**Homo sapiens S-adenosylmethionine decarboxylase proenzyme (AMD1)**

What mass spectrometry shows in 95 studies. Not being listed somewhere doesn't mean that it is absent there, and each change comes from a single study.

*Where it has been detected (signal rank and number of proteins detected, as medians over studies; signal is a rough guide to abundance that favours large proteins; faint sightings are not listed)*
MD55A3 cells: rank 2500 of 7700 (1 study)
sperm: rank 2000 of 5000 (1 study)
renal proximal tubular epithelial cells (Homo sapiens with BK polyomavirus): rank 3200 of 7500 (1 study)
HaCaT cells: rank 3000 of 6600 (1 study)
HFFF-TERT fibroblasts (Homo sapiens with human cytomegalovirus): rank 2900 of 5800 (1 study)
HEK293 cells: rank 3600 of 8300 (4 studies, 790 to 5600)
renal proximal tubular epithelial cells: rank 3500 of 7500 (1 study)
THP-1 macrophages: rank 3600 of 7100 (1 study)
MFM223 and MDA-MB-231 cells: rank 3600 of 6900 (1 study)
Flp-In 293 cells: rank 3900 of 7700 (1 study)
Mast97 cells: rank 4300 of 8700 (1 study)
MelJuSo cells: rank 3800 of 6700 (1 study)
T24 cells: rank 3500 of 5700 (1 study)
K562 cells: rank 3700 of 6200 (4 studies, 2700 to 4400)
MAST109 cells: rank 4300 of 8700 (1 study)
SK-MEL-28 cells: rank 4900 of 11000 (1 study)
colon cancer cells: rank 3700 of 6100 (1 study)
OV81.2 cells: rank 4100 of 7200 (1 study)
PANC-1 cells: rank 4400 of 8200 (2 studies, 4300 to 4600)
urothelial cells (Homo sapiens with BK polyomavirus): rank 4300 of 7500 (1 study)
fibroblasts: rank 4200 of 6800 (1 study)
lymphoma cell lines: rank 5000 of 9100 (1 study)
iPSC-derived astrocytes (Homo sapiens with JC polyomavirus): rank 4600 of 7600 (1 study)
Huh7 cells: rank 5400 of 10000 (2 studies, 4600 to 6100)
urothelial cells: rank 4600 of 7500 (1 study)
HaCaT cells (Homo sapiens with Human alphaherpesvirus 1): rank 4300 of 6600 (1 study)
U2OS cells: rank 4800 of 8000 (1 study)
SUM159PT cells: rank 4600 of 7200 (1 study)
HT-1080 cells: rank 5100 of 8900 (1 study)
HCT116 cells: rank 5100 of 8800 (4 studies, 3700 to 6000)
KCNR cells: rank 5000 of 8700 (1 study)
HEK293T cells: rank 4600 of 7400 (3 studies, 3500 to 5900)
articular chondrocytes: rank 4700 of 7200 (1 study)
HepG2 cells: rank 5100 of 8400 (2 studies, 4500 to 5700)
fibroblasts (Homo sapiens with Human betaherpesvirus 5): rank 4600 of 6900 (1 study)
THP-1 macrophages (Homo sapiens with Vaccinia virus): rank 4700 of 7200 (1 study)
A375 cells: rank 5400 of 9000 (1 study)
SH-SY5Y cells: rank 5500 of 8700 (1 study)
HFFF-TERT fibroblasts (Homo sapiens with Human betaherpesvirus 5): rank 5200 of 7800 (1 study)
HT-29 cells: rank 5100 of 7500 (1 study)
LNCaP cells: rank 5600 of 8800 (1 study)
T-ALL cells: rank 5200 of 7500 (1 study)
A549 cells: rank 5400 of 8100 (2 studies, 5300 to 5500)
MCF7 cells: rank 5800 of 8900 (1 study)
1321N1 cells: rank 6400 of 11000 (1 study)
HEK293 Flp-In cells: rank 5700 of 8400 (1 study)
PC-3 cells: rank 6000 of 9000 (1 study)
trophectoderm-like cells: rank 5800 of 8600 (1 study)
MDA-MB-468 cells: rank 6700 of 11000 (1 study)

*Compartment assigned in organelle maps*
cytosol: NCI-H2009 cells, HEK293 cells, SGBS preadipocytes

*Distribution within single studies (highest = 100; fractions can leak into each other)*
HCC1569 cells 100, HCC1187 cells 97, BT-549 cells 83, HCC1954 cells 79, down to MCF7 cells 39
SUM149PT cells 100, CAL-51 cells 88, HCC38 cells 56, HCC1143 cells 44, down to HCC1419 cells 26
A3 cells 100, Jurkat cells 78, MOLT-13 cells 57, PF-382 cells 53, down to COG-LL-355h cells 17

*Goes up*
influenza A virus infection (18 h) vs mock, in human A549 cells: 2.2× (n=3)
3D culture vs 2D adherent culture, control shGFP cells, in human A673 Ewing sarcoma cells: 1.9× (n=3)
osteogenic induction for 14 days vs growth medium (day 0), mock control cells, in human ASC/TERT1 adipose-derived mesenchymal stem cells carrying an empty vector: 2× (n=3)
EBV infection (2 days) vs uninfected, in primary B cells isolated from human peripheral blood and cultured: 5.3× (n=3)
EBV infection (4 days) vs uninfected, in primary B cells isolated from human peripheral blood and cultured: 3× (n=3)
EBV infection (7 days) vs uninfected, in primary B cells isolated from human peripheral blood and cultured: 2.8× (n=3)
EBV infection (14 days) vs uninfected, in primary B cells isolated from human peripheral blood and cultured: 2.6× (n=3)
EBV infection (28 days) vs uninfected, in primary B cells isolated from human peripheral blood and cultured: 2.2× (n=3)
ancestral SARS-CoV-2 (7 days) vs UV-inactivated ancestral virus, in human Calu-3 lung adenocarcinoma cells: 1.3× (n=3)
ancestral SARS-CoV-2 (7 days) vs not infected, in human Calu-3 lung adenocarcinoma cells: 1.4× (n=3)
alpha variant SARS-CoV-2 (7 days) vs not infected, in human Calu-3 lung adenocarcinoma cells: 2.2× (n=3)
BRG1 knockout after 8 months vs early time point, in human HCT116 colorectal cancer cells: 1.6× (n=2)
MG132 vs untreated, in wild type, in cytosolic fraction of human HEK293 cells: 1.6× (n=3)
10-fold excess cysteine vs complete medium (24 h), in human HEK293T cells: 3.8× (n=4)
MG132 vs DMSO in complete medium, in human HEK293T cells: 5× (n=4)
MLN4924 vs DMSO in complete medium, in human HEK293T cells: 1.6× (n=4)
MG132 vs DMSO in cysteine-free medium, in human HEK293T cells: 3× (n=4)
day 21 of differentiation vs day 0 iPSCs, in human Ff-I01 iPSCs differentiated into hepatocyte-like cells in 2D culture: 2× (n=3)
erdafitinib-resistant vs parental, in human JMSU1 bladder cancer cells: 2.1× (n=3)
pitavastatin plus GGPP vs pitavastatin alone, in BRAF-inhibitor resistant cells, in human K029A melanoma cells: 1.9× (n=3)
10 nM R1881 vs ethanol vehicle, in human LNCaP cells grown in charcoal-stripped serum medium: 6.1× (n=3)
tamoxifen-resistant (TAMR) vs parental, both serum-starved and unstimulated, in human MCF7 breast cancer cells: 2.9× (n=3)
12 h after enzymatic dissociation vs undissociated monolayer, in human induced pluripotent stem cell-derived retinal pigment epithelium monolayers: 1.7× (n=3)
rosiglitazone vs DMSO (8 days), in in vitro differentiated human SGBS adipocytes: 1.7× (n=3)
MPP8 knockout vs non-targeting control, in human SK-N-BE2 neuroblastoma cells expressing Cas9: quantified only in MPP8 knockout (n=3)
temozolomide for 6 days vs untreated, in human U251 glioblastoma cells under continuous temozolomide treatment: 1.9× (n=5)
temozolomide for 10 days vs untreated, in human U251 glioblastoma cells under continuous temozolomide treatment: 2.1× (n=5)
prostratin vs untreated, in human U937 promonocytic cells: 1.7× (n=3)

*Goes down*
gefitinib (48 h) vs untreated, both with BCL6 siRNA, in human A431 epidermoid carcinoma cells: 1.9× (n=3)
PR8 wild-type influenza A virus infection vs mock, in human A549 cells: quantified only in mock (n=6)
A. baumannii outer membrane vesicles (100 μg/ml, 3 h) vs PBS, in human A549 lung epithelial cells: 3.2× (n=5)
SARS-CoV-2 infection (24 h) vs uninfected, in human A549-ACE2 cells: 1.7× (n=2)
SARS-CoV-2 infection vs mock infection, both with DMSO, in human A549-hACE2 cells: 1.3× (n=2)
14 days of differentiation (PBS) vs undifferentiated, in human neural stem cells differentiated in culture for 14 days vs human neural stem cells in culture: quantified only in undifferentiated (n=3)
embryoid body differentiation vs undifferentiated stem cells, in embryoid bodies differentiated from human H9 embryonic stem cells vs human H9 embryonic stem cells: 1.4× (n=3)
embryoid body differentiation vs undifferentiated stem cells, in embryoid bodies differentiated from human HS980 embryonic stem cells vs human HS980 embryonic stem cells: 1.7× (n=3)
NUP58 hypomorphic mutant clones vs empty vector control, both early passage, in human HAP1 cells: 1.5× (n=3)
indisulam (24 h) vs DMSO, in human HCT116 cells: 2.4× (n=6)
chronic heat stress 39 °C for 1 day vs 37 °C, Hsp90β knockout, in human HEK293T cells: 1.9× (n=3)
chronic heat stress 39 °C for 4 days vs 37 °C, Hsp90β knockout, in human HEK293T cells: 2.8× (n=3)
cysteine-free vs cysteine-containing medium, non-targeting siRNA, in human HEK293T cells: 3.1× (n=3)
cysteine-free vs cysteine-containing medium, LRRC58 siRNA, in human HEK293T cells: 2.5× (n=3)
Inflachromene (5 days) vs untreated, in proliferative early-passage human IMR90 lung fibroblasts: 2× (n=3)
serum starvation (0.01% FBS, 1 day) vs complete medium, in proliferative early-passage human IMR90 lung fibroblasts: 3.5× (n=3)
day 2 vs day 0 of neuronal differentiation, in H9 human embryonic stem cells differentiating into induced neurons by NGN2 induction: 1.4× (n=2)
day 4 vs day 0 of neuronal differentiation, in H9 human embryonic stem cells differentiating into induced neurons by NGN2 induction: 2.7× (n=2)
day 6 vs day 0 of neuronal differentiation, in H9 human embryonic stem cells differentiating into induced neurons by NGN2 induction: 2.6× (n=2)
day 8 vs day 0 of neuronal differentiation, in H9 human embryonic stem cells differentiating into induced neurons by NGN2 induction: 1.9× (n=2); this study has 2 more such comparisons
day 7 of neuronal induction vs undifferentiated iPSCs, in human iPSC-derived cells carrying doxycycline-inducible NGN2, cultured feeder-free: quantified only in iPSC (n=3)
day 14 of neuronal induction vs undifferentiated iPSCs, in human iPSC-derived cells carrying doxycycline-inducible NGN2, cultured feeder-free: quantified only in iPSC (n=3)
day 3 of neuronal differentiation vs undifferentiated iPSCs, in human KOLF2.1J iPSCs differentiated into neurons in culture: 3.8× (n=5)
day 10 of neuronal differentiation vs undifferentiated iPSCs, in human KOLF2.1J iPSCs differentiated into neurons in culture: quantified only in day 0 (n=5)
day 14 of neuronal differentiation vs undifferentiated iPSCs, in human KOLF2.1J iPSCs differentiated into neurons in culture: quantified only in day 0 (n=5)
day 21 of neuronal differentiation vs undifferentiated iPSCs, in human KOLF2.1J iPSCs differentiated into neurons in culture: quantified only in day 0 (n=5)
day 28 of neuronal differentiation vs undifferentiated iPSCs, in human KOLF2.1J iPSCs differentiated into neurons in culture: quantified only in day 0 (n=5)
day 9 of differentiation vs day 0 iPSCs, in human Ff-I01 iPSCs differentiated into hepatocyte-like cells in 2D culture: 2.7× (n=3)
day 11 of differentiation vs day 0 iPSCs, in human Ff-I01 iPSCs differentiated into hepatocyte-like cells in 2D culture: 2.2× (n=3)
day 13 of differentiation vs day 0 iPSCs, in human Ff-I01 iPSCs differentiated into hepatocyte-like cells in 2D culture: 1.7× (n=3)
basal-out suspension culture vs Matrigel culture, both in differentiation medium for 6 days, in human jejunal enteroids derived from adult stem cells: quantified only in Matrigel enteroids (n=4)
apical-out suspension culture vs Matrigel culture, both in differentiation medium for 6 days, in human jejunal enteroids derived from adult stem cells: quantified only in Matrigel enteroids (n=4)
pitavastatin (24 h) vs DMSO, in BRAF-inhibitor resistant cells, in human K029A melanoma cells: 2.1× (n=3)
compound T (48 h) vs DMSO, in human LNCaP cells: quantified only in LNCaP DMSO (n=3)
long-term estrogen-deprived (LTED) vs parental, both serum-starved and unstimulated, in human MCF7 breast cancer cells: quantified only in parental 0 min (n=3)
long-term estrogen-deprived (LTED) cells in their own estrogen-free medium vs parental cells in normal medium, in human MCF7 breast cancer cells: 2.1× (n=3)
long-term estrogen deprivation vs parental regular medium, in human MCF7 breast cancer cells: 3.9× (n=3)
cisplatin-resistant vs cisplatin-sensitive, in human MDA-MB-231 triple-negative breast cancer cells: 1.9× (n=3)
palbociclib (7 days) vs DMSO, in serum-containing medium, in human MDA-MB-231 breast cancer cells: 2.4× (n=2)
palbociclib (7 days) vs DMSO, serum-free medium for the last 24 h, in human MDA-MB-231 breast cancer cells: 1.8× (n=3)
doxycycline-induced CTTN knockdown vs uninduced, in Mel-167 circulating melanoma tumor cell line with doxycycline-inducible CTTN shRNA: 2.4× (n=3)
talazoparib (50 nM, 48 h) vs DMSO, in human MEL202 uveal melanoma cells with SF3B1 R625G mutation: 1.6× (n=3)
palbociclib (24 h) vs DMSO, in human MM.1S multiple myeloma cells: 1.4× (n=2)
YKL-06-102 (24 h) vs DMSO, in human MM.1S multiple myeloma cells: 1.7× (n=2)
IFN-γ (24 h) vs no IFN-γ, both with negative control siRNA, in human NCI-H1944 lung adenocarcinoma cells: 1.5× (n=3)
IFN-γ (24 h) vs no IFN-γ, both with PTP4A1 siRNA, in human NCI-H1944 lung adenocarcinoma cells: 1.6× (n=3)
compound T (48 h) vs DMSO, in human NCI-H660 cells: 2× (n=3)
DOT1L inhibitor plus EZH2 inhibitor vs DMSO, in human OCI-Ly8 diffuse large B cell lymphoma cells: 1.6× (n=4)
PRLX-93936 (500 nM, 6 h) vs DMSO, in human PANC-1 pancreatic cancer cells: 1.6× (n=2)
PRLX-93936 (500 nM, 10 h) vs DMSO, in human PANC-1 pancreatic cancer cells: 2.9× (n=3)
RMC-7977 (168 h) vs DMSO, in human PANC-1 pancreatic cancer cells: 2.3× (n=3)
compound T (48 h) vs DMSO, in human PC3 cells: 2.2× (n=3)
day 3 vs day 0 of neuronal induction, 2D culture, in human ReNcell neural stem cells differentiated into neurons: 8× (n=2)
day 8 vs day 0 of neuronal induction, 2D culture, in human ReNcell neural stem cells differentiated into neurons: 3.4× (n=2)
day 18 vs day 0 of neuronal induction, 2D culture, in human ReNcell neural stem cells differentiated into neurons: 2.1× (n=2)
day 3 vs day 0 of neuronal induction, 3D culture, in human ReNcell neural stem cells differentiated into neurons: 3.5× (n=2); this study has 2 more such comparisons
MZ1-resistant vs parental, in human SUM159 breast cancer cells: 4.3× (n=4)
hypoxia vs normoxia, both at pH 7.4, in human SW1222 colorectal cancer cells: 3.8× (n=3)
hypoxia vs normoxia, both at pH 6.4, in human SW1222 colorectal cancer cells: 4.5× (n=3)
MVA infection (4 h) vs mock-infected (4 h), in PMA-differentiated human THP-1 macrophages: 1.7× (n=2)
MVA infection (12 h) vs mock-infected (12 h), in PMA-differentiated human THP-1 macrophages: 3.9× (n=2)
MVA infection with cytosine arabinoside (12 h) vs mock-infected (12 h), in PMA-differentiated human THP-1 macrophages: 3.6× (n=2)
heat-inactivated MVA (12 h) vs mock-infected (12 h), in PMA-differentiated human THP-1 macrophages: 2.4× (n=2)
2% DMSO vs N2B27 medium without DMSO, in human naive pluripotent stem cells differentiated in 2D culture toward trophectoderm: 1.7×
DON vs untreated, in human U937 promonocytic cells: 1.5× (n=3)

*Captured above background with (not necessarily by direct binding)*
NUDT5 Y74F-3xFlag pull-down vs untagged control pull-down, in anti-FLAG pull-downs from human HEK293T cells: 3.4× (n=3, technical repeats)
MBD3-3xFLAG pull-down vs untagged control pull-down, in anti-FLAG pull-downs from nuclear extract of human induced pluripotent stem cells: quantified only in MBD3-FLAG (n=3)

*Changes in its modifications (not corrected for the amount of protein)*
S298 phosphorylation (P17707): cisplatin for 24 h vs untreated, V5 control cells, in human OVCAR5 ovarian cancer cells: 2.4× lower (n=4)
S298 phosphorylation (P17707): cisplatin for 24 h vs untreated, V5-CT45 cells, in human OVCAR5 ovarian cancer cells: 2.1× lower (n=4)